Title: QRICH1 (Glutamine rich 1) in Sus scrofa

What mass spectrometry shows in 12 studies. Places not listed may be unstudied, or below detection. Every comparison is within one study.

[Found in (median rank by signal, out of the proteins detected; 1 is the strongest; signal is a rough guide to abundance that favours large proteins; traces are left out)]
- IPEC-J2 cells — #420 of 2000 (1 study)
- IPEC-J2 cells (Sus scrofa with Salmonella enterica) — #430 of 2100 (1 study)
- endometrium — #1200 of 5100 (1 study)
- lung — #1300 of 4600 (1 study)
- glomerulus — #760 of 1400 (1 study)
- artery — #1000 of 2100 (1 study)
- liver — #2000 of 5600 (1 study)
- granulosa cells — #1800 of 4300 (1 study)
- lung — #2300 of 6100 (1 study)
- duodenum — #1900 of 3500 (1 study)
- pancreatic ductal organoids — #2900 of 8300 (1 study)
- proximal colon — #2000 of 3500 (1 study)
- cecum — #2000 of 3500 (1 study)
- ileum — #2200 of 3300 (1 study)
- stomach pylorus — #2100 of 3000 (1 study)
- kidney — #2300 of 3300 (1 study)
- pancreas — #3500 of 6900 (1 study)

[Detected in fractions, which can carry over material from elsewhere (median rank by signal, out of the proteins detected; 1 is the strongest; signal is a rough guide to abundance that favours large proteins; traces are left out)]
- artery, decellularized extracellular matrix — #560 of 2400 (1 study)

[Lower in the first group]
- born to hyperglycemic mothers vs born to normoglycemic mothers [liver of 3-day-old wild-type piglets]: 1.6-fold (n=9)